# Thylakoid membrane proteome of the green alga Chlamydomonas reinhardtii (rows 1–222 of 2227)

Thylakoid membranes were isolated from Chlamydomonas reinhardtii cells grown photoheterotrophically in Tris-acetate-phosphate medium under low light. Some of the cultures may have been briefly treated to lock them into state I (with the photosystem II inhibitor DCMU) or state II (with the uncoupler FCCP). State transitions shift the light-harvesting complex II antenna between the two photosystems. This material served as a reference for a desert alga that tolerates extreme light.

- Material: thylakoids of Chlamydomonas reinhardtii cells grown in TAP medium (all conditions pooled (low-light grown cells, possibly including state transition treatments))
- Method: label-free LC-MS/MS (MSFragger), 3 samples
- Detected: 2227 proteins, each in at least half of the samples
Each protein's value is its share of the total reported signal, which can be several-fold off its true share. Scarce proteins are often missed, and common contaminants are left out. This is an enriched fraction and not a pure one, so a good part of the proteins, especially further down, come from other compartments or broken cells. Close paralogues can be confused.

rank,gene_name,protein_name,abundance (ppm),detected_in
1,CHLRE_09g396213v5,Uncharacterized protein,41000,3/3
2,CHLRE_12g498600v5,"Elongation factor Tu, chloroplastic",32000,3/3
3,cabII-1,"Chlorophyll a-b binding protein of LHCII type I, chloroplastic",32000,3/3
4,psbB,Photosystem II CP47 reaction center protein,28000,3/3
5,PSBP,"Oxygen-evolving enhancer protein 2, chloroplastic",25000,3/3
6,psbC,Photosystem II CP43 reaction center protein,25000,3/3
7,psbD,Photosystem II D2 protein,21000,3/3
8,atpB,"ATP synthase subunit beta, chloroplastic",18000,3/3
9,psaA,Photosystem I P700 chlorophyll a apoprotein A1,18000,3/3
10,Lhcb4,Chlorophyll a-b binding protein CP29,18000,3/3
11,rbcL,Ribulose bisphosphate carboxylase large chain,17000,3/3
12,LhcII-1.3,"Chlorophyll a-b binding protein, chloroplastic",17000,3/3
13,lhcb5,"Chlorophyll a-b binding protein, chloroplastic",15000,3/3
14,psbA,Photosystem II protein D1,14000,3/3
15,PSAF,"Photosystem I reaction center subunit III, chloroplastic",12000,3/3
16,LhcI-5,"Chlorophyll a-b binding protein, chloroplastic",11000,3/3
17,atpA,ATP synthase subunit alpha,11000,3/3
18,psaB,Photosystem I P700 chlorophyll a apoprotein A2,10000,3/3
19,PSBQ,"Oxygen-evolving enhancer protein 3, chloroplastic",10000,3/3
20,psaD,"Photosystem I reaction center subunit II, chloroplastic",9500,3/3
21,LhcI-4,"Chlorophyll a-b binding protein, chloroplastic",8200,3/3
22,ABT,"ADP,ATP carrier protein",8000,3/3
23,LhcI-3,"Chlorophyll a-b binding protein, chloroplastic",7900,3/3
24,ATP2,"ATP synthase subunit beta, mitochondrial",7400,3/3
25,LhcII-3,"Chlorophyll a-b binding protein, chloroplastic",7100,3/3
26,psbE,Cytochrome b559 subunit alpha,7000,3/3
27,LhcI-7,"Chlorophyll a-b binding protein, chloroplastic",6500,3/3
28,petA,Cytochrome f,6200,3/3
29,RBCS2,"Ribulose bisphosphate carboxylase small subunit, chloroplastic 2",6200,3/3
30,CHLRE_16g672650v5,Mitochondrial substrate carrier family protein,6000,3/3
31,Lhca1,"Chlorophyll a-b binding protein, chloroplastic",5600,3/3
32,TUBB1,Tubulin beta-1/beta-2 chain,5100,3/3
33,CHLRE_01g042750v5,"Aconitate hydratase, mitochondrial",5100,3/3
34,LhcII-4,"Chlorophyll a-b binding protein, chloroplastic",5000,3/3
35,ALDCHL,"Fructose-bisphosphate aldolase 1, chloroplastic",5000,3/3
36,psaC,Photosystem I iron-sulfur center,4900,3/3
37,PSAH,"Photosystem I reaction center subunit VI, chloroplastic",4700,3/3
38,CHLRE_01g054500v5,Proton-translocating NAD(P)(+) transhydrogenase,4700,3/3
39,CHLRE_07g344950v5,"Chlorophyll a-b binding protein, chloroplastic",4500,3/3
40,CHLRE_12g508750v5,"Chlorophyll a-b binding protein, chloroplastic",4400,3/3
41,PSAG,"Photosystem I reaction center subunit V, chloroplastic",4400,3/3
42,CHLRE_09g394200v5,FAS1 domain-containing protein,4300,3/3
43,CHLRE_03g180750v5,5-methyltetrahydropteroyltriglutamate--homocysteine S-methyltransferase,4300,3/3
44,PSBR,"Photosystem II protein PSBR, chloroplastic",3800,3/3
45,CHLRE_01g050950v5,Geranylgeranyl diphosphate reductase,3800,3/3
46,CHLRE_11g476750v5,"Ferredoxin--NADP reductase, chloroplastic",3800,3/3
47,LhcI-1,"Chlorophyll a-b binding protein, chloroplastic",3600,3/3
48,CHLRE_03g149100v5,Citrate synthase,3600,3/3
49,PETE,"Plastocyanin, chloroplastic",3600,3/3
50,psaN,"Photosystem I reaction center subunit N, chloroplastic",3500,3/3
51,CHLRE_03g204250v5,Adenosylhomocysteinase,3400,3/3
52,CHLRE_05g241950v5,Uncharacterized protein,3400,3/3
53,CHLRE_07g353450v5,Acetyl-coenzyme A synthetase,3200,3/3
54,CHLRE_12g516200v5,"Elongation factor Tu, chloroplastic",3200,3/3
55,ATPC,"ATP synthase gamma chain, chloroplastic",3100,3/3
56,TUBA1,Tubulin alpha-1 chain,3100,3/3
57,PORA,"Protochlorophyllide reductase, chloroplastic",3000,3/3
58,CHLRE_14g620600v5,Extracellular matrix glycoprotein pherophorin-,3000,3/3
59,LhcI-2,"Chlorophyll a-b binding protein, chloroplastic",2900,3/3
60,CHLRE_01g002500v5,LEA_2 domain-containing protein,2900,3/3
61,CHLRE_06g282800v5,isocitrate lyase,2900,3/3
62,tufA,"Elongation factor Tu, chloroplastic",2900,3/3
63,CHLRE_06g269050v5,NAD(P)-bd_dom domain-containing protein,2800,3/3
64,CHLRE_12g497300v5,Rhodanese domain-containing protein,2800,3/3
65,CHLRE_17g720050v5,AAA+ ATPase domain-containing protein,2800,3/3
66,CHLRE_01g013700v5,Uncharacterized protein,2700,3/3
67,Lhcb3,"Chlorophyll a-b binding protein, chloroplastic",2700,3/3
68,CHLRE_09g397697v5,Large ribosomal subunit protein uL4 C-terminal domain-containing protein,2700,3/3
69,CHLRE_03g172300v5,CR057 protein,2600,3/3
70,CHLRE_12g520500v5,60S acidic ribosomal protein P0,2600,3/3
71,MS1,Malate synthase,2600,3/3
72,GAPA,"Glyceraldehyde-3-phosphate dehydrogenase A, chloroplastic",2500,3/3
73,CHLRE_08g358526v5,"ADP,ATP carrier protein",2500,3/3
74,CHLRE_12g485800v5,AAA+ ATPase domain-containing protein,2400,3/3
75,CHLRE_06g298650v5,RNA helicase,2400,3/3
76,PETO,"Cytochrome b6-f complex subunit petO, chloroplastic",2300,3/3
77,P52908,14-3-3-like protein,2200,3/3
78,Q42686,"Malate dehydrogenase, mitochondrial",2200,3/3
79,ATPF2,"ATP synthase subunit b', chloroplastic",2200,3/3
80,CHLRE_10g434750v5,Acetohydroxy-acid reductoisomerase,2200,3/3
81,CHLRE_06g278162v5,Pherophorin-C3 protein,2100,3/3
82,CHLRE_07g340350v5,Uncharacterized protein,2100,3/3
83,CHLRE_11g467770v5,Phosphoglycerate kinase,2100,3/3
84,CHLRE_13g570000v5,Histone H4,2100,3/3
85,CHLRE_08g372100v5,Uncharacterized protein,2100,3/3
86,CHLRE_10g436550v5,Uncharacterized protein,2100,3/3
87,CHLRE_09g394436v5,H(+)-exporting diphosphatase,2100,3/3
88,CHLRE_02g081050v5,Secreted protein,2100,3/3
89,CHLRE_12g509750v5,Uncharacterized protein,2100,3/3
90,CHLRE_01g032650v5,Transaldolase,2000,3/3
91,P54346,Histone H2B.3,2000,3/3
92,CHLRE_09g386750v5,Histidine kinase/HSP90-like ATPase domain-containing protein,1900,3/3
93,CHLRE_02g077800v5,S_layer_C domain-containing protein,1900,3/3
94,MDH2,Malate dehydrogenase,1800,3/3
95,erb14,14-3-3-like protein,1800,3/3
96,CHLRE_06g250100v5,Uncharacterized protein,1800,3/3
97,PSAK,"Photosystem I reaction center subunit psaK, chloroplastic",1800,3/3
98,CHLRE_07g338050v5,Uncharacterized protein,1800,3/3
99,CHLRE_02g141400v5,Phosphoenolpyruvate carboxykinase (ATP),1800,3/3
100,CHLRE_09g415550v5,Uncharacterized protein,1700,3/3
101,CHLRE_17g721500v5,"Starch synthase, chloroplastic/amyloplastic",1700,3/3
102,CHLRE_02g081250v5,NAD(P)-bd_dom domain-containing protein,1700,3/3
103,CHLRE_12g486300v5,PSI subunit V,1700,3/3
104,CHLRE_04g222700v5,Elongation factor 3,1700,3/3
105,atpF,"ATP synthase subunit b, chloroplastic",1700,3/3
106,CHLRE_06g263250v5,Silk fibroin,1600,3/3
107,CHLREDRAFT_168484,Small ribosomal subunit protein eS1,1600,3/3
108,psbH,Photosystem II reaction center protein H,1600,3/3
109,CHLRE_07g325736v5,PAP_fibrillin domain-containing protein,1600,3/3
110,CHLRE_06g283950v5,"Chlorophyll a-b binding protein, chloroplastic",1600,3/3
111,CHLRE_01g048150v5,TNase-like domain-containing protein,1600,3/3
112,CHLRE_06g306300v5,Mg-protoporphyrin IX chelatase,1600,3/3
113,CHLRE_03g189800v5,peptidylprolyl isomerase,1600,3/3
114,ATPD,"ATP synthase delta chain, chloroplastic",1500,3/3
115,CHLRE_09g402219v5,Peptidase M23,1500,3/3
116,CHLRE_07g344400v5,Phosphoglycerate dehydrogenase,1500,3/3
117,GBLP,Small ribosomal subunit protein RACK1,1500,3/3
118,CHLRE_05g243800v5,Uncharacterized protein,1500,3/3
119,ch3-IV,Histone H3 type 3,1400,3/3
120,P53498,Actin,1400,3/3
121,CHLRE_02g080200v5,Transketolase,1400,3/3
122,rps3,Small ribosomal subunit protein uS3c,1400,3/3
123,CHLRE_02g114600v5,Peroxiredoxin,1400,3/3
124,CHLRE_09g396100v5,DUF3707 domain-containing protein,1400,3/3
125,CHLRE_12g523850v5,mitochondrial processing peptidase,1300,3/3
126,METM,S-adenosylmethionine synthase,1300,3/3
127,CHLRE_02g077300v5,rRNA 2'-O-methyltransferase fibrillarin,1300,3/3
128,TRXM,"Thioredoxin M-type, chloroplastic",1300,3/3
129,H2A-II,Histone H2A,1300,3/3
130,CHLRE_01g039300v5,Polyadenylate-binding protein,1300,3/3
131,FAP,"Fatty acid photodecarboxylase, chloroplastic",1300,3/3
132,CHLRE_07g340200v5,Uncharacterized protein,1300,3/3
133,CHLRE_12g528000v5,CBS domain-containing protein,1300,3/3
134,CHLRE_12g512000v5,Golgi apparatus protein 1,1300,3/3
135,CHLRE_16g663900v5,Hydroxymethylbilane synthase,1300,3/3
136,CHLRE_01g047750v5,60S ribosomal protein L18a,1300,3/3
137,CHLRE_06g308250v5,40S ribosomal protein S4,1200,3/3
138,CHLRE_01g044800v5,Formate C-acetyltransferase,1200,3/3
139,CHLRE_03g182150v5,TPM domain-containing protein,1200,3/3
140,PDI,Protein disulfide-isomerase,1200,3/3
141,CHLRE_15g635850v5,ATP synthase subunit gamma,1200,3/3
142,CHLRE_09g400650v5,40S ribosomal protein S6,1200,3/3
143,CHLRE_06g272950v5,Uncharacterized protein,1200,3/3
144,GP1,Vegetative cell wall protein gp1,1200,3/3
145,CHLRE_02g143050v5,Uncharacterized protein,1100,3/3
146,CHLRE_13g581600v5,Uncharacterized protein,1100,3/3
147,CHLRE_06g272800v5,40S ribosomal protein S8,1100,3/3
148,CHLRE_02g102250v5,"30S ribosomal protein S3, chloroplastic",1100,3/3
149,thioredoxin,Peroxiredoxin,1100,3/3
150,CHLRE_12g513200v5,Phosphopyruvate hydratase,1100,3/3
151,CHLRE_01g051500v5,Uncharacterized protein,1100,3/3
152,PSAE,"Photosystem I reaction center subunit IV, chloroplastic",1100,3/3
153,CHLRE_13g581650v5,"50S ribosomal protein L12, chloroplastic",1100,3/3
154,CHLRE_08g359750v5,Uncharacterized protein,1000,3/3
155,CHLRE_02g101350v5,Ribosomal protein,1000,3/3
156,CHLRE_14g630100v5,60S ribosomal protein L13,1000,3/3
157,CHLRE_09g392350v5,RRM domain-containing protein,1000,3/3
158,CHLRE_17g746997v5,alcohol dehydrogenase,1000,3/3
159,CHLRE_10g417700v5,Uncharacterized protein,1000,3/3
160,CHLRE_18g750047v5,Staphylococcus aureus surface protein A,1000,3/3
161,GAPC,"Glyceraldehyde-3-phosphate dehydrogenase, cytosolic",1000,3/3
162,rps2,"30S ribosomal protein S2, chloroplastic",1000,3/3
163,petC,"Cytochrome b6-f complex iron-sulfur subunit, chloroplastic",1000,3/3
164,COX90,Cytochrome c oxidase subunit,1000,3/3
165,CHLRE_10g433950v5,Cyanobacterial aminoacyl-tRNA synthetase CAAD domain-containing protein,1000,3/3
166,FSD1,Superoxide dismutase,980,3/3
167,CHLRE_05g237450v5,Ribosom_S30AE_C domain-containing protein,970,3/3
168,CHLRE_10g461050v5,H(+)-transporting two-sector ATPase,960,3/3
169,CHLRE_17g701200v5,Ribosomal_L14e domain-containing protein,960,3/3
170,CHLRE_01g011000v5,Uncharacterized protein,950,3/3
171,CHLRE_03g199535v5,Chlorophyll A-B binding protein,940,3/3
172,CHLRE_09g387726v5,Aspartate aminotransferase,930,3/3
173,CHLRE_01g039250v5,S5 DRBM domain-containing protein,920,3/3
174,ca1,Carbonic anhydrase,910,3/3
175,CHLRE_12g494050v5,Large ribosomal subunit protein uL6 alpha-beta domain-containing protein,910,3/3
176,CHLRE_14g619133v5,"Succinate dehydrogenase [ubiquinone] flavoprotein subunit, mitochondrial",910,3/3
177,CHLRE_08g359350v5,Biotin carboxylase,910,3/3
178,CHLRE_12g512300v5,Lipoxygenase,900,2/3
179,petB,Cytochrome b6,900,3/3
180,CHLRE_09g416150v5,Mitochondrial NADH:ubiquinone oxidoreductase 19 kDa subunit,890,3/3
181,CHLRE_06g273700v5,Photosystem II stability/assembly factor,850,3/3
182,PETs,"Polyprotein of EF-Ts, chloroplastic",840,3/3
183,CHLRE_12g529651v5,60S ribosomal protein L7a,840,3/3
184,petD,Cytochrome b6-f complex subunit 4,840,3/3
185,RB38,38 kDa RNA-binding protein,840,3/3
186,CHLRE_02g088900v5,Ribosomal protein,820,3/3
187,RPS14,Small ribosomal subunit protein uS11,820,3/3
188,CHLRE_16g677000v5,Heat shock 70 kDa protein 14,800,3/3
189,CHLRE_12g532550v5,60S ribosomal protein L13a,800,3/3
190,CHLRE_16g690431v5,FAD_binding_3 domain-containing protein,770,3/3
191,S1,Ribosomal protein S1 homologue,770,3/3
192,CHLRE_03g158900v5,Dihydrolipoamide acetyltransferase component of pyruvate dehydrogenase complex,770,3/3
193,CHLRE_09g389689v5,Aspartate-semialdehyde dehydrogenase,770,3/3
194,cox2b,Cytochrome c oxidase subunit II,760,3/3
195,CHLRE_02g076350v5,Vacuolar proton pump subunit B,760,3/3
196,CHLRE_14g630847v5,Uncharacterized protein,750,3/3
197,CHLREDRAFT_126059,Small ribosomal subunit protein uS2,750,3/3
198,CHLRE_10g440050v5,NAD-dependent epimerase/dehydratase domain-containing protein,750,3/3
199,CHLRE_16g659950v5,Uncharacterized protein,740,3/3
200,CHLRE_06g290950v5,Ribosomal_S7 domain-containing protein,740,3/3
201,CHLRE_06g288700v5,D-lactate dehydrogenase (cytochrome),730,3/3
202,CHLRE_16g695050v5,3-hydroxybutyryl-CoA epimerase,730,3/3
203,CHLRE_02g083950v5,"30S ribosomal protein 3, chloroplastic",730,3/3
204,CHLRE_04g217550v5,Eukaryotic translation initiation factor 3 subunit C,720,3/3
205,CHLRE_09g388200v5,Uncharacterized protein,720,3/3
206,CHLRE_16g660150v5,Ribosomal_S10 domain-containing protein,710,3/3
207,CHLRE_10g441400v5,Nop domain-containing protein,710,3/3
208,CHLRE_02g106600v5,Small ribosomal subunit protein eS19,700,3/3
209,cpn60C,Mitochondrial chaperonin 60,700,3/3
210,GLN2,"Glutamine synthetase, chloroplastic",700,3/3
211,CHLRE_02g076250v5,"Elongation factor G, chloroplastic",700,3/3
212,CHLRE_13g573400v5,Uncharacterized protein,690,3/3
213,THI1,"Thiamine thiazole synthase, chloroplastic",690,3/3
214,CHLRE_12g535851v5,Ribosomal_L2_C domain-containing protein,680,3/3
215,CHLRE_10g427700v5,RNA helicase,660,3/3
216,CHLRE_12g537800v5,60S ribosomal protein L7,660,3/3
217,CHLRE_09g393358v5,Hyaluronan/mRNA-binding protein domain-containing protein,660,3/3
218,CHLRE_02g101400v5,Clathrin heavy chain,660,3/3
219,CHLRE_02g091100v5,Ribosomal protein L15,660,3/3
220,CHLRE_02g143250v5,Iso_dh domain-containing protein,650,3/3
221,CHLRE_06g282500v5,Large ribosomal subunit protein uL23c,650,3/3
222,CHLRE_13g562850v5,Uncharacterized protein,640,3/3

The top of the list is made up of the photosynthetic membrane machinery: photosystem II core subunits (D1, D2, CP43, CP47) and their oxygen-evolving enhancers, photosystem I subunits, many light-harvesting chlorophyll a-b binding proteins, cytochrome b6f and chloroplast ATP synthase. Mitochondrial proteins such as the ADP/ATP carrier, mitochondrial ATP synthase beta and aconitase rank fairly high, as do the soluble stromal enzyme Rubisco and chloroplast elongation factor Tu. This points to a crude membrane fraction and not pure thylakoids.